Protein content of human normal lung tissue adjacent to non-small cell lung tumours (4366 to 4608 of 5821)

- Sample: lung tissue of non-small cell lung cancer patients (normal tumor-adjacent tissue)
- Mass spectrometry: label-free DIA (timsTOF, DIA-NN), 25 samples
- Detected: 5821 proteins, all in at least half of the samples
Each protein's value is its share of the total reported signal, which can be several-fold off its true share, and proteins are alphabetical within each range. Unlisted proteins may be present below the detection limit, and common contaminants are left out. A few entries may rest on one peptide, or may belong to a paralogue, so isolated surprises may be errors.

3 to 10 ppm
AARS2 (Alanine--tRNA ligase, mitochondrial); AARSD1 (Alanyl-tRNA editing protein Aarsd1); ABAT (4-aminobutyrate aminotransferase, mitochondrial); ACOT8 (Acyl-coenzyme A thioesterase 8); ACOX2 (Peroxisomal acyl-coenzyme A oxidase 2); ADGRF5 (Adhesion G protein-coupled receptor F5); AKAP8 (A-kinase anchor protein 8); AKAP9 (A-kinase anchor protein 9); ALDH1L1/ALDH1L2 (Cytosolic 10-formyltetrahydrofolate dehydrogenase); ANKS1A (Ankyrin repeat and SAM domain-containing protein 1A); APOF (Apolipoprotein F); ARFGEF1 (Brefeldin A-inhibited guanine nucleotide-exchange protein 1); ARHGAP15/ARHGAP9 (Rho GTPase-activating protein 15); ASAP1 (Arf-GAP with SH3 domain, ANK repeat and PH domain-containing protein 1); ATG16L1 (Autophagy-related protein 16-1); ATM (Serine-protein kinase ATM).
BCR (Breakpoint cluster region protein); BICD2 (Protein bicaudal D homolog 2); BIN3 (Bridging integrator 3); BLOC1S5 (Biogenesis of lysosome-related organelles complex 1 subunit 5); BOP1 (Ribosome biogenesis protein BOP1); BTK (Tyrosine-protein kinase BTK); BTNL9 (Butyrophilin-like protein 9); C1RL (Complement C1r subcomponent-like protein); CAPN5 (Calpain-5); CCNY (Cyclin-Y); CD99L2 (CD99 antigen-like protein 2); CDC16 (Cell division cycle protein 16 homolog); CDK5 (Cyclin-dependent kinase 5); CEP170 (Centrosomal protein of 170 kDa); CFDP1 (Craniofacial development protein 1); CHAMP1 (Chromosome alignment-maintaining phosphoprotein 1).
CIAO2A (Cytosolic iron-sulfur assembly component 2A); CLN5 (Bis(monoacylglycero)phosphate synthase CLN5); CNNM3 (Metal transporter CNNM3); COG1 (Conserved oligomeric Golgi complex subunit 1); COG3 (Conserved oligomeric Golgi complex subunit 3); COL8A1 (Collagen alpha-1(VIII) chain); COMMD7 (COMM domain-containing protein 7); CPNE8 (Copine-8); CPZ (Carboxypeptidase Z); CRYBG1 (Beta/gamma crystallin domain-containing protein 1); CTCF/CTCFL (Transcriptional repressor CTCF); CTDP1 (RNA polymerase II subunit A C-terminal domain phosphatase); CTIF (CBP80/20-dependent translation initiation factor); CTSF (Cathepsin F); CTTNBP2NL (CTTNBP2 N-terminal-like protein); CYB5R2 (NADH-cytochrome b5 reductase 2).
DAB2IP (Disabled homolog 2-interacting protein); DCAKD (Dephospho-CoA kinase domain-containing protein); DCTD (Deoxycytidylate deaminase); DECR2 (Peroxisomal 2,4-dienoyl-CoA reductase [(3E)-enoyl-CoA-producing]); DHRS3 (Short-chain dehydrogenase/reductase 3); DHX29 (ATP-dependent RNA helicase DHX29); DHX36 (ATP-dependent DNA/RNA helicase DHX36); DNAAF5 (Dynein axonemal assembly factor 5); DNAJB2 (DnaJ homolog subfamily B member 2); DNMT1 (DNA (cytosine-5)-methyltransferase 1); DOCK10 (Dedicator of cytokinesis protein 10); DOCK5 (Dedicator of cytokinesis protein 5); DOK3 (Docking protein 3); EARS2 (Nondiscriminating glutamyl-tRNA synthetase EARS2, mitochondrial); EDIL3 (EGF-like repeat and discoidin I-like domain-containing protein 3); EFL1 (Elongation factor-like GTPase 1).
EGLN1 (Egl nine homolog 1); EIF2B2 (Translation initiation factor eIF2B subunit beta); EIF2D (Eukaryotic translation initiation factor 2D); ELN (Elastin); EMC6 (ER membrane protein complex subunit 6); EMG1 (Ribosomal RNA small subunit methyltransferase NEP1); ERGIC2 (Endoplasmic reticulum-Golgi intermediate compartment protein 2); ESRP2 (Epithelial splicing regulatory protein 2); EXOSC2 (Exosome complex component RRP4); F3 (Tissue factor); FBXL20 (F-box/LRR-repeat protein 20); FCGR1A (High affinity immunoglobulin gamma Fc receptor I); FNBP1L (Formin-binding protein 1-like); FUCA2 (Plasma alpha-L-fucosidase); FYTTD1 (UAP56-interacting factor); GALNT3 (Polypeptide N-acetylgalactosaminyltransferase 3).
GALNT5 (Polypeptide N-acetylgalactosaminyltransferase 5); GIGYF2 (GRB10-interacting GYF protein 2); GJA5 (Gap junction alpha-5 protein); GMIP (GEM-interacting protein); GNG10 (Guanine nucleotide-binding protein G(I)/G(S)/G(O) subunit gamma-10); GOLGA4 (Golgin subfamily A member 4); GOLM1 (Golgi membrane protein 1); GSDME (Gasdermin-E); GSTT2/GSTT2B (Glutathione S-transferase theta-2); GTF3C3 (General transcription factor 3C polypeptide 3); HBS1L (HBS1-like protein); HECTD3 (E3 ubiquitin-protein ligase HECTD3); HIP1R (Huntingtin-interacting protein 1-related protein); HSBP1 (Heat shock factor-binding protein 1); HSD11B1 (11-beta-hydroxysteroid dehydrogenase 1); IGFBP2 (Insulin-like growth factor-binding protein 2).
IGHV1-46 (Immunoglobulin heavy variable 1-46); IGKV1-27/IGKV1-8 (Immunoglobulin kappa variable 1-27); IMP4 (U3 small nucleolar ribonucleoprotein protein IMP4); INPP5K (Inositol polyphosphate 5-phosphatase K); INPPL1 (Phosphatidylinositol 3,4,5-trisphosphate 5-phosphatase 2); IRF2BPL (Probable E3 ubiquitin-protein ligase IRF2BPL); IRF3 (Interferon regulatory factor 3); ISCA2 (Iron-sulfur cluster assembly 2 homolog, mitochondrial); ITGA4 (Integrin alpha-4); ITGA7 (Integrin alpha-7); JMJD7 (Bifunctional peptidase and (3S)-lysyl hydroxylase JMJD7); KEAP1 (Kelch-like ECH-associated protein 1); KIAA2013 (Uncharacterized protein KIAA2013); LAD1 (Ladinin-1); LCLAT1 (Lysocardiolipin acyltransferase 1); LRRC1 (Leucine-rich repeat-containing protein 1).
LSG1 (Large subunit GTPase 1 homolog); MAIP1 (m-AAA protease-interacting protein 1, mitochondrial); MAP2K6 (Dual specificity mitogen-activated protein kinase kinase 6); MAP3K4 (Mitogen-activated protein kinase kinase kinase 4); MARCO (Macrophage receptor MARCO); MARK2 (Serine/threonine-protein kinase MARK2); MCMBP (Mini-chromosome maintenance complex-binding protein); MMP28 (Matrix metalloproteinase-28); MPG (DNA-3-methyladenine glycosylase); MRPL13 (Large ribosomal subunit protein uL13m); MRPL18 (Large ribosomal subunit protein uL18m); MRPL46 (Large ribosomal subunit protein mL46); MRPS30 (Large ribosomal subunit protein mL65); MRPS35 (Small ribosomal subunit protein mS35); MRPS9 (Small ribosomal subunit protein uS9m); MST1 (Hepatocyte growth factor-like protein).
MTHFS (5-formyltetrahydrofolate cyclo-ligase); MTX3 (Metaxin-3); MXRA8 (Matrix remodeling-associated protein 8); NCAM2 (Neural cell adhesion molecule 2); NDE1 (Nuclear distribution protein nudE homolog 1); NDUFAF4 (NADH dehydrogenase [ubiquinone] 1 alpha subcomplex assembly factor 4); NECAP1 (Adaptin ear-binding coat-associated protein 1); NELFCD (Negative elongation factor C/D); NELFE (Negative elongation factor E); NEU1 (Sialidase-1); NFKBIB (NF-kappa-B inhibitor beta); NIPBL (Nipped-B-like protein); NISCH (Nischarin); NLN (Neurolysin, mitochondrial); NMD3 (60S ribosomal export protein NMD3); NOC2L (Nucleolar complex protein 2 homolog).
NT5C3A (Cytosolic 5'-nucleotidase 3A); NUB1 (NEDD8 ultimate buster 1); NUDCD3 (NudC domain-containing protein 3); NUFIP2 (FMR1-interacting protein NUFIP2); NUP188 (Nucleoporin NUP188); NUP43 (Nucleoporin Nup43); OTUD6B (Deubiquitinase OTUD6B); PAFAH2 (Platelet-activating factor acetylhydrolase 2, cytoplasmic); PALS2 (Protein PALS2); PAPOLA (Poly(A) polymerase alpha); PARP12 (Protein mono-ADP-ribosyltransferase PARP12); PBRM1 (Protein polybromo-1); PBX1 (Pre-B-cell leukemia transcription factor 1); PDCL3 (Phosducin-like protein 3); PDE3A (cGMP-inhibited 3',5'-cyclic phosphodiesterase 3A); PHKB (Phosphorylase b kinase regulatory subunit beta).
PKN1 (Serine/threonine-protein kinase N1); PLXND1 (Plexin-D1); PMF1 (Polyamine-modulated factor 1); POLR1D (DNA-directed RNA polymerases I and III subunit RPAC2); POLR2C (DNA-directed RNA polymerase II subunit RPB3); POLR2G (DNA-directed RNA polymerase II subunit RPB7); POLR2I (DNA-directed RNA polymerase II subunit RPB9); PPFIA1 (Liprin-alpha-1); PPP3CC (Serine/threonine-protein phosphatase 2B catalytic subunit gamma isoform); PPP4R3B/PPP4R3A (Serine/threonine-protein phosphatase 4 regulatory subunit 3B); PRUNE1 (Exopolyphosphatase PRUNE1); PRXL2B (Prostamide/prostaglandin F synthase); PSTPIP2 (Proline-serine-threonine phosphatase-interacting protein 2); PTPN9 (Tyrosine-protein phosphatase non-receptor type 9); PXMP2 (Peroxisomal membrane protein 2); RAB20 (Ras-related protein Rab-20).
RAB2B (Ras-related protein Rab-2B); RABL2A/RABL2B (Rab-like protein 2A); RAMAC (RNA guanine-N7 methyltransferase activating subunit); RAPGEF1 (Rap guanine nucleotide exchange factor 1); RASA1 (Ras GTPase-activating protein 1); RCOR3/RCOR1 (REST corepressor 3); RFC2 (Replication factor C subunit 2); RFC3 (Replication factor C subunit 3); RFC4 (Replication factor C subunit 4); RHBDD1 (Rhomboid-related protein 4); RNF31 (E3 ubiquitin-protein ligase RNF31); RPTOR (Regulatory-associated protein of mTOR); RRP9 (U3 small nucleolar RNA-interacting protein 2); SBF1 (Myotubularin-related protein 5); SDF2 (Stromal cell-derived factor 2); SELENOS (Selenoprotein S).
SERPINB10 (Serpin B10); SHC1 (SHC-transforming protein 1); SLAIN2 (SLAIN motif-containing protein 2); SLC11A2 (Natural resistance-associated macrophage protein 2); SLC12A4 (Solute carrier family 12 member 4); SLC15A3 (Solute carrier family 15 member 3); SLC16A1 (Monocarboxylate transporter 1); SLC4A2 (Anion exchange protein 2); SLFN11 (Schlafen family member 11); SMIM7 (Small integral membrane protein 7); SMNDC1 (Survival of motor neuron-related-splicing factor 30); SORL1 (Sortilin-related receptor); SPRYD7 (SPRY domain-containing protein 7); ST14 (Suppressor of tumorigenicity 14 protein); STX16 (Syntaxin-16); SUPT4H1 (Transcription elongation factor SPT4).
SVEP1 (Sushi, von Willebrand factor type A, EGF and pentraxin domain-containing protein 1); SYNGR1 (Synaptogyrin-1); TAPBPL (Tapasin-related protein); TBC1D22A (TBC1 domain family member 22A); TGFBRAP1 (Transforming growth factor-beta receptor-associated protein 1); THOC3 (THO complex subunit 3); THOC5 (THO complex subunit 5); TIMM29 (Mitochondrial import inner membrane translocase subunit Tim29); TLR2 (Toll-like receptor 2); TLR3 (Toll-like receptor 3); TMED3 (Transmembrane emp24 domain-containing protein 3); TMEM115 (Transmembrane protein 115); TMEM176B (Transmembrane protein 176B); TNFSF10 (Tumor necrosis factor ligand superfamily member 10); TRIM56 (E3 ubiquitin-protein ligase TRIM56); TRPM4 (Transient receptor potential cation channel subfamily M member 4).
TSR1 (Pre-rRNA-processing protein TSR1 homolog); TXNIP (Thioredoxin-interacting protein); UBP1 (Upstream-binding protein 1); UNC119B (Protein unc-119 homolog B); VAV2 (Guanine nucleotide exchange factor VAV2); VCAM1 (Vascular cell adhesion protein 1); VPS26C (Vacuolar protein sorting-associated protein 26C); VPS33B (Vacuolar protein sorting-associated protein 33B); VPS41 (Vacuolar protein sorting-associated protein 41 homolog); VPS8 (Vacuolar protein sorting-associated protein 8 homolog); WARS2 (Tryptophan--tRNA ligase, mitochondrial); WDR33 (pre-mRNA 3' end processing protein WDR33); WDR43 (WD repeat-containing protein 43); YIF1A (Protein YIF1A); YTHDC1 (YTH domain-containing protein 1); ZC3H11A (Zinc finger CCCH domain-containing protein 11A).
ZC3H18 (Zinc finger CCCH domain-containing protein 18); ZFYVE21 (Zinc finger FYVE domain-containing protein 21); ZZEF1 (Zinc finger ZZ-type and EF-hand domain-containing protein 1).